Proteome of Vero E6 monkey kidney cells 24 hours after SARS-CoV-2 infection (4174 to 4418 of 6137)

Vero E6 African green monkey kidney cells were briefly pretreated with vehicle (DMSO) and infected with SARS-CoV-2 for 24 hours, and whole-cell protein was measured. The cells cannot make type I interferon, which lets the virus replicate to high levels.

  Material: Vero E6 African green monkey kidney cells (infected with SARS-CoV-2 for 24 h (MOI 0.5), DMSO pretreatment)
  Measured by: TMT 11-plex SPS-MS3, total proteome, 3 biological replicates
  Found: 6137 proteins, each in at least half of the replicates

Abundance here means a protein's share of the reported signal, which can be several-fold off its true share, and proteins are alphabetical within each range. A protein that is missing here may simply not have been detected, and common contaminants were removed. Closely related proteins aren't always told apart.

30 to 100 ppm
Metallothionein (A0A0D9QYF6); Collagen alpha-1(VI) chain (A0A0D9R4H5); K Homology domain-containing protein (A0A0D9R514); Uncharacterized protein (A0A0D9R9L1); Dynactin subunit 4 (A0A0D9RFZ9); Profilin (A0A0D9RGK7); Aldo_ket_red domain-containing protein (A0A0D9RN97); IBB domain-containing protein (A0A0D9RPX3); Regulation of nuclear pre-mRNA domain containing 2 (A0A0D9RZQ8); M-phase phosphoprotein 6 (A0A0D9S1A2); Peptidyl-prolyl cis-trans isomerase D (A0A0D9S1U7); PID domain-containing protein (A0A0D9S374); NADH dehydrogenase [ubiquinone] 1 alpha subcomplex subunit 3 (A0A0D9S5I6); Actin-related protein 2/3 complex subunit 3 (A0A0D9S944); Cytochrome b-c1 complex subunit 6 (A0A0D9S9I7); Mitochondrial import receptor subunit TOM20 homolog (A0A0D9S9U5).
Coiled-coil-helix-coiled-coil-helix domain containing 2 (A0A0D9SB46); Small ribosomal subunit protein mS40 (A0A0D9SBS4); Brix domain-containing protein (A0A0D9SBY5); WD repeat-containing protein 89 (A0A0D9SDX5); ATP binding cassette subfamily B member 6 (Langereis blood group) (ABCB6); Adhesion G protein-coupled receptor E5 (ADGRE5); Adhesion G protein-coupled receptor L2 (ADGRL2); ADP dependent glucokinase (ADPGK); AF4/FMR2 family member 4 (AFF4); AlkB homolog 4, lysine demethylase (ALKBH4); Anaphase promoting complex subunit 16 (ANAPC16); Acidic nuclear phosphoprotein 32 family member E (ANP32E); ArfGAP with RhoGAP domain, ankyrin repeat and PH domain 1 (ARAP1); ADP ribosylation factor GTPase activating protein 1 (ARFGAP1); Armadillo repeat containing X-linked 2 (ARMCX2); ATPase family AAA domain containing 2B (ATAD2B).
Ubiquitin-like modifier-activating enzyme ATG7 (ATG7); Phospholipid-transporting ATPase (ATP11A); Cation-transporting ATPase (ATP13A1); ATP synthase membrane subunit 6.8PL (ATP5MPL); V-type proton ATPase subunit a (ATP6V0A2); BCL2 associated athanogene 1 (BAG1); BBX high mobility group box domain containing (BBX); BCR activator of RhoGEF and GTPase (BCR); Biogenesis of lysosome-related organelles complex 1 subunit 5 (BLOC1S5); Bromodomain containing 1 (BRD1); Protein BRICK1 (BRK1); BRO1 domain and CAAX motif containing (BROX); BUB3 mitotic checkpoint protein (BUB3); Chromosome 11 open reading frame 54 (C11orf54); Chromosome 12 open reading frame 57 (C12orf57); Chromosome 19 open reading frame 25 (C19orf25).
C1D nuclear receptor corepressor (C1D); Chromosome 1 open reading frame 122 (C1orf122); Chromosome 8 open reading frame 33 (C8orf33); Chromosome 8 open reading frame 82 (C8orf82); F-actin-capping protein subunit alpha (CAPZA2); Caspase 2 (CASP2); Coiled-coil domain containing 59 (CCDC59); CD3e molecule associated protein (CD3EAP); Membrane cofactor protein (CD46); CD55 molecule (Cromer blood group) (CD55); CD58 molecule (CD58); Cadherin 13 (CDH13); Chromodomain helicase DNA binding protein 2 (CHD2); Cytosolic iron-sulfur assembly component 3 (CIAO3); CDC like kinase 4 (CLK4); Component of oligomeric golgi complex 1 (COG1).
Collagen type IV alpha 1 chain (COL4A1); COP9 signalosome subunit 7B (COPS7B); 2-methoxy-6-polyprenyl-1,4-benzoquinol methylase, mitochondrial (COQ5); Cytochrome c oxidase copper chaperone COX17 (COX17); Carnitine O-acetyltransferase (CRAT); CREB binding protein (CREBBP); Casein kinase 1 gamma 1 (CSNK1G1); CCCTC-binding factor (CTCF); C-X-C motif chemokine ligand 12 (CXCL12); Cytochrome b (cytb); Diacylglycerol lipase beta (DAGLB); DEAD-box helicase 42 (DDX42); Dehydrogenase/reductase 1 (DHRS1); DnaJ heat shock protein family (Hsp40) member C16 (DNAJC16); tRNA-dihydrouridine(47) synthase (DUS3L); EEF1A lysine and N-terminal methyltransferase (EEF1AKNMT).
Eukaryotic translation initiation factor 1B (EIF1B); ELMO domain containing 2 (ELMOD2); Endo-beta-N-acetylglucosaminidase (ENGASE); ERCC excision repair 4, endonuclease catalytic subunit (ERCC4); ERI1 exoribonuclease family member 3 (ERI3); Ecotropic viral integration site 5 (EVI5); Exosome component 5 (EXOSC5); Enhancer of zeste 1 polycomb repressive complex 2 subunit (EZH1); Family with sequence similarity 32 member A (FAM32A); Fatty acyl-CoA reductase (FAR1); FERM, ARH/RhoGEF and pleckstrin domain protein 1 (FARP1); Protein farnesyltransferase subunit beta (FNTB); Galactokinase 2 (GALK2); GRIP and coiled-coil domain containing 1 (GCC1); Growth hormone inducible transmembrane protein (GHITM); Alpha-galactosidase (GLA).
GON7 subunit of KEOPS complex (GON7); Gremlin (GREM1); Beta-hexosaminidase (HEXB); Histone cluster 1 H1 family member a (HIST1H1A); Hook microtubule tethering protein 3 (HOOK3); Inhibitor of Bruton tyrosine kinase (IBTK); Interferon induced with helicase C domain 1 (IFIH1); Insulin like growth factor 2 mRNA binding protein 1 (IGF2BP1); Interleukin 1 receptor accessory protein (IL1RAP); Inositol polyphosphate-1-phosphatase (INPP1); Integrator complex subunit 4 (INTS4); Interferon regulatory factor 2 binding protein like (IRF2BPL); Iron-sulfur cluster assembly 1 (ISCA1); Interferon stimulated exonuclease gene 20 like 2 (ISG20L2); Isochorismatase domain containing 2 (ISOC2); ITPR interacting domain containing 2 (ITPRID2).
KH RNA binding domain containing, signal transduction associated 3 (KHDRBS3); Putative monooxygenase p33MONOX (KIAA1191); Kinetochore localized astrin (SPAG5) binding protein (KNSTRN); Laminin subunit beta 2 (LAMB2); Late endosomal/lysosomal adaptor, MAPK and MTOR activator 2 (LAMTOR2); LEM domain containing 2 (LEMD2); LIM domain kinase 1 (LIMK1); Lipase maturation factor (LMF2); Lemur tyrosine kinase 2 (LMTK2); Lysophosphatidylcholine acyltransferase 4 (LPCAT4); U6 snRNA-associated Sm-like protein LSm1 (LSM1); Tyrosine-protein kinase (LYN); alpha-1,2-Mannosidase (MAN1B1); Alpha-mannosidase (MAN2B1); Mitogen-activated protein kinase kinase kinase 1 (MAP3K1); Microtubule affinity regulating kinase 3 (MARK3).
Mitochondrial antiviral signaling protein (MAVS); Methyl-CpG-binding domain protein 4 (MBD4); Mitochondrial calcium uniporter dominant negative beta subunit (MCUB); Mediator of RNA polymerase II transcription subunit 15 (MED15); Mediator of RNA polymerase II transcription subunit 6 (MED6); 12S rRNA N(4)-cytidine methyltransferase METTL15 (METTL15); Monoglyceride lipase (MGLL); Mahogunin ring finger 1 (MGRN1); MutL homolog 1 (MLH1); Membrane metalloendopeptidase (MME); MOB kinase activator 3A (MOB3A); Mitochondrial rRNA methyltransferase 2 (MRM2); Mitochondrial ribosomal protein S14 (MRPS14); Mitochondrial ribosomal protein S26 (MRPS26); Mitochondrial ribosomal protein S33 (MRPS33); Mitochondrial ribosomal protein S7 (MRPS7).
NEDD4 binding protein 1 (N4BP1); Condensin complex subunit 2 (NCAPH); Nuclear receptor corepressor 1 (NCOR1); NADH dehydrogenase [ubiquinone] 1 alpha subcomplex subunit 11 (NDUFA11); NADH:ubiquinone oxidoreductase subunit B7 (NDUFB7); Neogenin 1 (NEO1); Neurofibromin 2 (NF2); Neuroguidin (NGDN); Neugrin, neurite outgrowth associated (NGRN); Nipsnap homolog 1 (NIPSNAP1); NFKB activating protein (NKAP); Nephronectin (NPNT); Nuclear receptor subfamily 2 group C member 2 (NR2C2); NOP2/Sun RNA methyltransferase 4 (NSUN4); Nuclear pore complex protein (NUP107); Origin recognition complex subunit 5 (ORC5).
Protein kinase C and casein kinase substrate in neurons 3 (PACSIN3); PBX homeobox interacting protein 1 (PBXIP1); PCNA-associated factor (PCLAF); PDCD2_C domain-containing protein (PDCD2L); PHD finger protein 20 (PHF20); Phosphorylase b kinase regulatory subunit (PHKA2); Phosphatidylinositol 3-kinase catalytic subunit type 3 (PIK3C3); Peptidyl-prolyl cis-trans isomerase (PIN1); Phospholipase A2 (PLA2G4A); Plasminogen receptor with a C-terminal lysine (PLGRKT); Plexin domain containing 2 (PLXDC2); Major prion protein (PRNP); Proteasome subunit beta (PSMB10); Polypyrimidine tract binding protein 3 (PTBP3); Protein tyrosine phosphatase mitochondrial 1 (PTPMT1); R3H domain containing 4 (R3HDM4).
RAB21, member RAS oncogene family (RAB21); RAB43, member RAS oncogene family (RAB43); RANBP2-type and C3HC4-type zinc finger containing 1 (RBCK1); Ribokinase (RBKS); RNA-binding protein 27 (RBM27); Ral guanine nucleotide dissociation stimulator like 2 (RGL2); RAD50 interactor 1 (RINT1); Receptor interacting serine/threonine kinase 2 (RIPK2); Ribonuclease T2 (RNASET2); Ring finger protein 114 (RNF114); RUN and FYVE domain containing 2 (RUFY2); S100 calcium binding protein A3 (S100A3); Sterile alpha motif domain containing 4B (SAMD4B); SCO cytochrome c oxidase assembly protein 2 (SCO2); SEC14 like lipid binding 1 (SEC14L1); ULP_PROTEASE domain-containing protein (SENP3).
SHC binding and spindle associated 1 (SHCBP1); SHOC2 leucine rich repeat scaffold protein (SHOC2); SIL1 nucleotide exchange factor (SIL1); Signal induced proliferation associated 1 like 3 (SIPA1L3); NAD-dependent protein deacylase sirtuin-5, mitochondrial (SIRT5); Solute carrier family 30 member 5 (SLC30A5); Solute carrier family 33 member 1 (SLC33A1); Solute carrier family 37 member 4 (SLC37A4); Mothers against decapentaplegic homolog (SMAD5); SMG1 nonsense mediated mRNA decay associated PI3K related kinase (SMG1); Small nuclear ribonucleoprotein Sm D1 (SNRPD1); Sorting nexin 29 (SNX29); Secreted protein acidic and cysteine rich (SPARC); Signal peptidase complex subunit 3 (SPCS3); SSU72 homolog, RNA polymerase II CTD phosphatase (SSU72); Serine/threonine kinase 25 (STK25).
Extracellular sulfatase (SULF2); Sad1 and UNC84 domain containing 1 (SUN1); Transcription elongation factor SPT4 (SUPT4H1); SYF2 pre-mRNA splicing factor (SYF2); TBC1 domain family member 4 (TBC1D4); Threonine synthase like 1 (THNSL1); Thymidine kinase (TK1); Transmembrane protein 106B (TMEM106B); Transmembrane protein 131 (TMEM131); Transmembrane protein 184C (TMEM184C); Tonsoku like, DNA repair protein (TONSL); Trafficking protein particle complex subunit 5 (TRAPPC5); tRNA isopentenyltransferase 1 (TRIT1); TSC22 domain family member 2 (TSC22D2); Tetratricopeptide repeat domain 7B (TTC7B); TELO2 interacting protein 2 (TTI2).
Gamma-tubulin complex component (TUBGCP2); Thioredoxin reductase 3 (TXNRD3); Ubiquitin conjugating enzyme E2 D1 (UBE2D1); Ubiquitin conjugating enzyme E2 G2 (UBE2G2); Ubiquitin conjugating enzyme E2 S (UBE2S); Ubiquitin like 5 (UBL5); UBX domain protein 1 (UBXN1); Uridine-cytidine kinase (UCKL1); Upregulator of cell proliferation (URGCP); Ubiquitin specific peptidase 24 (USP24); Vesicle amine transport 1 (VAT1); WAPL cohesin release factor (WAPL); WD repeat domain 47 (WDR47); WD repeat-containing protein 55 (WDR55); WD repeat domain 75 (WDR75); WIZ zinc finger (WIZ).
Palmitoyltransferase (ZDHHC5); Zinc finger protein 207 (ZNF207); Zinc finger protein 281 (ZNF281); Zinc finger protein 384 (ZNF384); Zinc finger protein 503 (ZNF503).